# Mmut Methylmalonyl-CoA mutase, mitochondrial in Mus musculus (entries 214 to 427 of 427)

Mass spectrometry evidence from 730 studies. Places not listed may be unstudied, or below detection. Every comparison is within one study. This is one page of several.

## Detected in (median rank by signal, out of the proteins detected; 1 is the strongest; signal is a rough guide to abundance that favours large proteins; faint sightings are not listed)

- cortical neurons — no. 2400 of 5800 (6 studies, 1400 to 2700)
- forepaw — no. 1900 of 3500 (1 study)
- head — no. 2500 of 5800 (1 study)
- MEF cells — no. 2400 of 5100 (1 study)
- nucleus pulposus — no. 2200 of 4300 (1 study)
- CD4+ T cells — no. 2800 of 7100 (5 studies, 2000 to 4300)
- muscle stem cells — no. 2600 of 5900 (2 studies, 1600 to 3600)
- spinal cord neural stem cells — no. 2500 of 5400 (1 study)
- naive CD8+ T cells — no. 2300 of 4700 (2 studies, 1600 to 3000)
- peritoneal exudate cells — no. 2400 of 4700 (1 study)
- blastocyst — no. 2300 of 4400 (3 studies, 1800 to 4000)
- skin — no. 2600 of 5400 (2 studies, 1700 to 3400)
- lymph node T cells — no. 2900 of 7000 (1 study)
- cortico-hippocampal neurons — no. 2100 of 3800 (1 study)
- anterior presomitic mesoderm — no. 3000 of 7500 (1 study)
- preMegE bone marrow progenitors — no. 2300 of 4200 (1 study)
- forebrain excitatory neurons — no. 2400 of 4700 (1 study)
- somites — no. 3100 of 7500 (1 study)
- embryo — no. 2600 of 5400 (2 studies, 2200 to 3000)
- brainstem — no. 2100 of 3300 (1 study)
- CD8+ T cells — no. 2900 of 6700 (11 studies, middle half 1800 to 3100)
- AML cells — no. 2700 of 5600 (1 study)
- hippocampal CA pyramidal cell layer — no. 2200 of 3800 (1 study)
- spleen T cells — no. 2100 of 3300 (1 study)
- dentate gyrus granule cell layer — no. 2200 of 3700 (1 study)
- cultured microglia — no. 3100 of 7000 (1 study)
- MutuDC cells — no. 2900 of 6400 (1 study)
- cortical GFP-negative cells — no. 2300 of 3900 (2 studies, 2100 to 2400)
- full-grown oocytes — no. 2300 of 3800 (2 studies)
- pre-B cells — no. 2100 of 3100 (1 study)
- posterior presomitic mesoderm — no. 3200 of 7400 (1 study)
- mini-oocytes — no. 2900 of 6000 (1 study)
- tenocytes — no. 3000 of 6200 (1 study)
- Th17 cells — no. 3000 of 6000 (1 study)
- bone marrow pro/pre-B cells — no. 2500 of 4200 (1 study)
- activated CD4+ T cells — no. 2600 of 4600 (2 studies, 2300 to 3000)
- γδT17 cells — no. 3000 of 6100 (1 study)
- marginal zone B cells — no. 2700 of 4900 (1 study)
- splenic marginal zone B cells — no. 2700 of 4900 (1 study)
- spleen B cells — no. 3000 of 5900 (2 studies, 3000 to 3100)
- Hoxb8-derived neutrophils — no. 2500 of 3900 (1 study)
- spinal cord macrophages — no. 3600 of 8400 (1 study)
- primary neurons — no. 3800 of 9200 (1 study)
- cytotoxic T cells — no. 3300 of 6600 (5 studies, 2800 to 4500)
- activated B cells — no. 3600 of 7800 (2 studies)
- lineage-negative bone marrow cells — no. 2600 of 4000 (1 study)
- peritoneal mast cells — no. 2900 of 4700 (1 study)
- bone marrow monocytes — no. 2700 of 4100 (1 study)
- pancreatic cancer organoids — no. 3000 of 5100 (1 study)
- spermatogonia — no. 3600 of 7300 (1 study)
- small cell lung cancer cells — no. 3200 of 5700 (1 study)
- natural killer cells — no. 2900 of 4600 (2 studies, 2800 to 3000)
- mast cells — no. 3500 of 6600 (1 study)
- spermatocytes — no. 3700 of 7000 (1 study)
- lung adenocarcinoma cells — no. 3300 of 5500 (1 study)
- forearm bone — no. 3600 of 6400 (1 study)
- pelvis — no. 3600 of 6100 (1 study)
- femur — no. 3700 of 6200 (1 study)
- round spermatids — no. 3900 of 7000 (1 study)
- Th2 cells — no. 4100 of 7200 (2 studies, 3700 to 4500)
- neocortex — no. 3600 of 5100 (1 study)
- hippocampal graft (Homo sapiens with Mus musculus) — no. 5000 of 7600 (1 study)

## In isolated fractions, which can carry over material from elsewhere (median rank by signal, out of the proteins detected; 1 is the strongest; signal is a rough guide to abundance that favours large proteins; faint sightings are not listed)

- frontal cortex, synaptosomes — no. 140 of 3000 (1 study)
- liver, nuclear extract — no. 280 of 6500 (1 study)
- kidney, mitochondria — no. 120 of 1100 (2 studies, 120 to 130)
- brown adipose tissue, mitochondria — no. 130 of 1100 (7 studies, 81 to 190)
- kidney tubular epithelial cells, mitochondria — no. 150 of 1400 (1 study)
- heart left ventricle, soluble fraction — no. 260 of 3800 (1 study)
- liver, cytoplasm — no. 360 of 6600 (1 study)
- liver, mitochondria — no. 180 of 1600 (9 studies, middle half 130 to 230)
- primary hepatocytes, insoluble fraction — no. 240 of 2200 (1 study)
- heart, membranes — no. 360 of 4900 (1 study)
- kidney, nuclear extract — no. 450 of 7200 (1 study)
- skeletal muscle, mitochondria — no. 170 of 1000 (1 study)
- heart, mitochondria — no. 180 of 890 (11 studies, middle half 160 to 230)
- gastrocnemius muscle, soluble fraction — no. 490 of 4300 (1 study)
- kidney, extracted fraction — no. 360 of 2300 (1 study)
- brown adipocytes, mitochondria — no. 470 of 3200 (1 study)
- small intestinal epithelial cells, membranes — no. 790 of 6400 (1 study)
- cerebral cortex, synaptoneurosomes — no. 780 of 5500 (2 studies, 670 to 890)
- brain, mitochondria — no. 520 of 2400 (3 studies, 350 to 550)
- brain, synaptoneurosomes — no. 710 of 4300 (1 study)
- lung, nuclear extract — no. 1000 of 7400 (1 study)
- bone marrow, membranes — no. 1100 of 8500 (1 study)
- GT1-7 cells, mitochondria — no. 710 of 3400 (1 study)
- striatum synaptosomes, synaptosomes — no. 610 of 2500 (1 study)
- mesothelial cells, membranes — no. 1000 of 6000 (1 study)
- liver, membranes — no. 800 of 3500 (1 study)
- gonadal white adipocytes, culture medium — no. 1200 of 6900 (1 study)
- retina, membranes — no. 1000 of 4200 (1 study)
- cerebral cortex, synaptosomes — no. 1300 of 6400 (2 studies, 1100 to 1500)
- striatum, synaptosomes — no. 1400 of 7800 (1 study)
- hepatic stellate cells, membranes — no. 1000 of 3900 (1 study)
- hippocampus, synaptosomes — no. 1200 of 4800 (5 studies, 250 to 1400)
- brain microvessels, microvascular fragments — no. 1700 of 9100 (1 study)
- brain, membranes — no. 1100 of 3800 (2 studies, 1000 to 1100)
- C2C12 cells, cytoplasm — no. 1700 of 6900 (1 study)

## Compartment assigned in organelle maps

- mitochondrion — cortical neurons, primary neurons, kidney, liver, tibialis anterior muscle, E14TG2a cells

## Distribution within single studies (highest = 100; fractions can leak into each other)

- liver 100, kidney 98, brain 27
- kidney 100, lung 9, spleen 1, thymus 1
- BV-2 cells 100, cultured microglia 48, microglia 47
- liver 100, kidney 92, brain 26
- heart 100, kidney 64, subcutaneous white adipose tissue 59, gonadal adipose tissue 58, down to bone marrow 8
- dorsal spinal cord 100, dorsal root ganglion 33, paw skin 18, sciatic nerve 16
- fractions of 4T1 cells: motile vesicles 100, blebbisomes 69, 2800 g pellet 17, large extracellular vesicles 7, down to small extracellular vesicles 1

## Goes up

- blastocysts from C57BL/6J female x PWK/PhJ male mice, cultured in vitro from 8-cell embryos vs full-grown oocytes of C57BL/6J female mice; blastocyst vs full-grown oocyte: 1.7x (n=2)
- brain of C57BL/6J mice; 4 weeks vs 1 week of age: 2x (n=9)
- primary CD4+ T cells from mice transduced with an empty vector; CD3/CD28 activation for 48 h vs non-stimulated, empty vector: 1.6x (n=4)
- cultured mouse cells with wild-type ZNG1; Beng50 vs untreated, wild-type cells: 1.8x (n=4)
- cultured mouse keratinocytes co-cultured with dermal fibroblasts; Foxn1 overexpression vs GFP control, both in hypoxia: 1.6x
- kidney of C57BL/6J mice; 4 weeks vs 1 week of age: 2.9x (n=10)
- liver of C57BL/6J mice; 4 weeks vs 1 week of age: 1.6x (n=10)
- cytoplasmic fraction of livers from 3-month-old C57BL/6 mice; p62 S351A knock-in vs p62 wild type, both with hepatocyte Atg7 knockout: 1.5x
- cytoplasmic fraction of livers from 3-month-old C57BL/6 mice; p62 T352A knock-in vs p62 wild type, both with hepatocyte Atg7 knockout: 1.7x
- NIH3T3 mouse fibroblast stable clones expressing human Erk1; day 3 vs day 1 after plating, Erk1 R84H: 1.6x (n=3)
- primary hepatocytes isolated from liver of adult male C57BL/6NTac mice and 2D-cultured vs liver of adult male C57BL/6NTac mice; 24 h 2D culture of primary hepatocytes vs whole liver: 1.8x (n=8)
- sorted male germ cells from mouse testis; zygotene vs leptotene spermatocytes: 2.6x (n=3)
- subcutaneous white adipose tissue of male C57BL/6J mice; cold (5 °C) vs thermoneutral (30 °C), 3 weeks: 2.4x (n=5)
- testes of adult mice; Mov10l1 conditional knockout vs littermate control: 1.9x (n=5)
- white adipose tissue of mice; 5% protein vs 20% protein diet, both high-carbohydrate, wild type: 1.8x (n=4)

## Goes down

- 3T3-L1 adipocytes differentiated in culture; Lactobacillus reuteri lysate vs untreated, day 8 of differentiation: 2.4x (n=4)
- aorta arch of adult male Ldlr-/- mice; high-fat diet vs normal chow diet: 1.7x (n=5)
- cytoplasmic fraction of bone marrow cells from INR leukemic mice co-cultured with bone marrow endothelial cells; Compound 27 Elovl1 inhibitor (5 days) vs vehicle: 1.7x (n=3)
- primary CD4+ T cells from mice transduced with a Foxk1 vector vs primary CD4+ T cells from mice transduced with an empty vector; FOXK1 overexpression vs empty vector, both activated with CD3/CD28 for 48 h: 1.7x (n=4)
- CD8+ T cells from wild-type mice; CD3/CD28 stimulation for 48 h vs not stimulated, Foxk1 knockout: 1.8x (n=4)
- EpCAM+ colonic epithelial cells sorted from distal colon of C57BL/6 mice; wild-type C. rodentium-attached cells (6 dpi) vs uninfected: 1.6x (n=3)
- in vitro activated cytotoxic T lymphocytes from mouse, maintained in IL-2; Usp30 knockout vs wild type, IL-2 maintained: 1.6x (n=4)
- in vitro activated cytotoxic T lymphocytes from mouse, maintained in IL-2; Usp30 knockout vs wild type, both restimulated with anti-CD3 for 4.5 h: 1.6x (n=4)
- in vitro activated cytotoxic T lymphocytes from mouse, maintained in IL-2; Usp30 knockout vs wild type, both restimulated with anti-CD3 for 4.5 h plus cycloheximide: 1.6x (n=4)
- epididymal visceral white adipose tissue of mice; 8 weeks high-fat diet vs 8 weeks regular chow: 5.1x (n=5)
- epididymal visceral white adipose tissue of mice; 4 weeks high-fat diet then 4 weeks chow vs 8 weeks regular chow: 4.5x (n=5)
- mouse embryonic stem cell-derived gastruloids; 72 h vs 0 h: 1.5x (n=3)
- mouse embryonic stem cell-derived gastruloids; 120 h vs 0 h: 1.6x (n=3)
- medium conditioned for 24 h by gonadal white adipose tissue adipocytes from high-fat-diet-fed mice; medium from Atg7 knockout adipocytes vs medium from wild type adipocytes, both on high-fat diet: 2.4x (n=4)
- hearts of 26-day-old Bud23 fl/fl mice; Bud23 knockout (Mck-Cre) vs Cre-negative littermate control: 2.1x (n=3)
- ultrapure mitochondria isolated from hearts of 17-week-old mice; Ssbp1 knockout vs control: 2x (n=5)
- heart tissue of mice; heterozygous Chchd10 mutant knock-in vs wild type: 2.4x (n=4)
- heart of young mice; cardiac-specific Cox10 knockout vs wild type: 1.6x (n=5)
- Percoll-purified mitochondria from hearts of mice; Polrmt knockout vs control: 1.5x (n=9)
- Percoll-purified mitochondria from hearts of mice; Tfam knockout vs control: 3x (n=2)
- Percoll-purified mitochondria from hearts of mice; Mterf4 knockout vs control: 4.3x (n=4)
- Percoll-purified mitochondria from hearts of mice; Lrpprc knockout vs control: 2.9x (n=3); this study has 2 more such comparisons
- heart tissue of mice; Barth syndrome model vs wild type, both given solvent: 3.9x (n=3)
- hearts of mice; Rbm20-R636Q homozygous (DCM) vs wild type, both given PBS: 1.4x (n=4)
- NP-40 soluble fraction of left ventricles of 14-17 week old mice; Rbm20 P635L knock-in vs wild type: 1.5x (n=6)
- NP-40 soluble fraction of left ventricles of 14-17 week old mice; Rbm20 R636Q knock-in vs wild type: 1.7x (n=6)
- neutrophils differentiated from mouse Hoxb8 cells for 4 days vs mouse Hoxb8 cell-derived progenitors, before differentiation; day 4 neutrophils vs day 0 progenitors, control cells: 2.2x (n=3)
- immortalized adult-derived mouse microglial (IMG) cells; LPS (24 h) vs untreated, in Kdm5b knockout cells: 1.6x (n=3)
- immortalized bone-marrow-derived macrophages from mice; extracellular Kdo2-lipid A (1 ng/mL, 24 h) vs untreated: 2.3x (n=3)
- immortalized bone-marrow-derived macrophages from mice; Pam3CSK4 priming then transfected Kdo2-lipid A vs untreated: 2.4x (n=3)
- immortalized bone-marrow-derived macrophages from mice; Pam3CSK4 priming then transfected lipid IVa vs untreated: 2.6x (n=3)
- immortalized mouse macrophages (wild type); LPS (6 h) vs untreated: 2x (n=3)
- immortalized mouse macrophages (wild type); LPS (24 h) vs untreated: 2.4x (n=3)
- immortalized mouse macrophages with CRISPR MARCKS knockout; LPS (6 h) vs untreated, in MARCKS knockout cells: 1.7x (n=3)
- immortalized mouse macrophages with CRISPR MARCKS knockout; LPS (24 h) vs untreated, in MARCKS knockout cells: 2.8x (n=3)
- intestinal epithelial cells isolated from the colon of mice; wild-type Citrobacter rodentium infection vs uninfected: 1.4x (n=2)
- kidney of adult mice; unilateral ureteral obstruction vs sham operation: 26x (n=5)
- kidney of mice with hepatocyte-specific Uox deletion and control mice; liver-specific Uox knockout vs control: 1.6x (n=6)
- livers of 5-week-old HyD-LIR flox/flox mice; hepatocyte-specific HyD-LIR-Venus expression (Alb-Cre) vs HyD-LIR flox/flox control without Cre: 1.6x
- liver of male C57BL/6 mice; CCl4 vs olive oil control: 1.5x (n=3)
- liver of adult C57BL/6 mice; NRF1 knockout vs control: 1.9x (n=12)
- livers of adult female mice after 24 h fasting; hepatocyte Tsc1 knockout with RagA GTP vs wild type: 1.5x (n=4)
- liver of Ldlr-deficient mice; high-fat diet vs regular chow diet, 3 months: 1.8x (n=6)
- cytoplasmic fraction of livers from 3-month-old C57BL/6 mice; hepatocyte-specific Atg7 knockout vs control: 2.5x
- cytoplasmic fraction of livers from 3-month-old C57BL/6 mice; hepatocyte Atg7 knockout with p62 S351A vs control: 1.6x
- cultured primary mouse mast cells; IgE and IL-4 vs untreated: 1.7x (n=4)
- mouse MBEC4 brain microvascular endothelial cells; low arginine vs normal arginine medium, both with DMSO: 1.9x (n=3)
- mouse MBEC4 brain microvascular endothelial cells; low arginine vs normal arginine medium, both with GCN2iB: 1.9x (n=3)
- mouse NIH-3T3 fibroblasts; valinomycin vs vehicle: quantified only in DMSO control (n=3)
- mouse NIH/3T3 fibroblasts; cycloheximide vs control: 4.4x (n=4)
- oocytes isolated from mouse ovaries; postnatal day 5 vs day 2: 1.8x (n=6)
- oocytes isolated from mouse ovaries; postnatal day 10 vs day 5: 1.6x (n=6)
- pancreas of mice; cerulein-induced acute pancreatitis vs sham: 1.5x (n=6)
- right ventricle of mice; Pkp2 conditional knockout vs control: 1.6x (n=5)
- right ventricle of adult mice; high-fat diet, L-NAME and chronic hypoxia vs standard chow diet: 1.5x (n=4)
- superior mesenteric artery of 14-week-old mice; smooth muscle-specific LRP1 knockout vs wild type: 1.6x (n=4)

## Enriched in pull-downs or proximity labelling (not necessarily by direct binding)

- streptavidin pull-downs of V5-FZD4-BioID from mouse bEnd.3 brain endothelial cells vs streptavidin pull-downs of GFP-BioID from mouse bEnd.3 brain endothelial cells; FZD4-BioID pull-down vs GFP-BioID pull-down: 2.5x (n=2)
- APEX2 proximity-labelling streptavidin pull-downs from mouse C2C12 myoblasts; Twinkle-APEX2 vs empty vector: quantified only in Twinkle-APEX2 (n=3)
- APEX2 proximity-labelling streptavidin pull-downs from mouse C2C12 myoblasts; Twinkle-K320E-APEX2 vs empty vector: quantified only in K320E-APEX2 (n=3)
- anti-DBT immunoprecipitates from heart lysates of mice; DBT antibody IP vs IgG IP, wild-type mice: quantified only in DBT IP WT (n=3)
- streptavidin pull-downs of mitochondrial proximity-labeled proteins from dissociated kidney cells of healthy C57BL/6 mice; photocatalyst CAT-S labeling vs no-catalyst control: 2.5x (n=3)
- antibody-guided proximity-labeling pull-downs from mouse RAW264.7 macrophage cells; SSBP1 antibody vs PABPC1 antibody: 3.6x (n=3)

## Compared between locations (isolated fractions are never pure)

- extracellular vesicles from mouse 4T1 breast cancer cells; MoVes vs small EVs: 130x higher (n=3)
- extracellular vesicles from mouse 4T1 breast cancer cells; MoVes vs large EVs: 12x higher (n=3)
- Mus musculus; abscess interface vs cortex, 10 days post infection: 8.3x lower (n=2)
- Mus musculus; brain capillary fraction vs whole brain lysate: 1.6x higher (n=4)
- Mus musculus; isolated brain endothelial cells vs full brain tissue: 2.4x higher (n=4)
- Mus musculus; cTECs vs mTECs: 1.4x higher (n=3)
- Mus musculus; dorsal spinal cord vs dorsal root ganglia: 3x higher (n=6)
- FACS-sorted cells from mouse embryonic stem cell-derived gastruloids; BFP-positive vs reporter-negative cells: 1.6x higher (n=3)
- FACS-sorted cells from mouse embryonic stem cell-derived gastruloids; RFP-positive vs reporter-negative cells: 1.6x higher (n=3)
- Mus musculus; kidney vs brain: 3.5x higher (n=2)
- Mus musculus nuclear extract; kidney vs liver, ZT4: 1.8x lower (n=3)
- Mus musculus; abscess vs cortex, 4 days post infection: 5x lower (n=3)
- heart tissue of mice; left atrium vs left ventricle: 1.9x lower (n=3)
- Mus musculus mitochondria; liver vs heart: 1.8x higher (n=5)
- Mus musculus; liver vs brain: 3.7x higher (n=2)
- Mus musculus liver; pericentric heterochromatin vs whole nuclei, liver: quantified only in liver nuclei (n=3)
- Mus musculus; liver vs brain: 3.9x higher (n=2)
- Mus musculus; lung vs kidney: 13x lower (n=3)
- Mus musculus nuclear extract; lung vs liver, ZT7: 2.3x lower (n=3)
- Mus musculus nuclear extract; lung vs liver, ZT10: 7.2x lower (n=3)
- Mus musculus; mesangial cells vs endothelial cells: 1.6x higher (n=5)
- Mus musculus; sorted mast cells vs total peritoneal exudate cells: 1.6x lower (n=6)
- Mus musculus; podocytes vs endothelial cells: 1.5x higher (n=5)
- Mus musculus; preCFU-E vs preMegE, both wild type: 1.7x higher (n=3)
- Mus musculus; outer nuclear layer vs photoreceptor segments, in control mice: 4.8x lower (n=6)
- heart tissue of mice; right atrium vs right ventricle: 1.8x lower (n=3)
- Mus musculus; epithelial cell-enriched fraction vs whole jejunum tissue: 1.7x higher (n=9)
- Mus musculus T-cell blasts; exosomes vs parental cell lysate: 9.4x higher (n=3)
- Mus musculus T-cell blasts; TIS vs parental cell lysate: 2.8x higher (n=3)
- Mus musculus; thymus vs spleen: 3.4x lower (n=3)

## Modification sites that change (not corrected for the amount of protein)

- S747 phosphorylation (P16332): hearts of 15-week-old male FVB mice; ErbB2 knock-in with ERRα knockout vs wild type: quantified only in Wild type (n=5)